I79_010752 (Alpha-actinin-4), Cricetulus griseus [G3HJB0]

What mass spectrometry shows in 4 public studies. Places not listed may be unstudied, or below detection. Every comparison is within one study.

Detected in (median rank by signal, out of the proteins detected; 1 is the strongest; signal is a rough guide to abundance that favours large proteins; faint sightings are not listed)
- CHO-K1 cells	#670 of 4400 (3 studies, 550 to 1300)
- CHO-K1GS cells	#820 of 4700 (1 study)

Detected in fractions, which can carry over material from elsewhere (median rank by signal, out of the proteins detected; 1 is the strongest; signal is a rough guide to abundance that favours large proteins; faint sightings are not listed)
- CHO cells, culture medium	#360 of 1400 (1 study)